# MG 17:1

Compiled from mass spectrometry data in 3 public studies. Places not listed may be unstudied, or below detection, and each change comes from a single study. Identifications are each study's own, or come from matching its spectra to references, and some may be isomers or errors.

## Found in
- frontal cortex (Homo sapiens): 1 study
- epididymal adipose tissue (Mus musculus): 1 study
- feces (Mus musculus): 1 study

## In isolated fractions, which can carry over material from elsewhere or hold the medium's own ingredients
- frontal cortex, extracellular vesicles (Homo sapiens): 1 study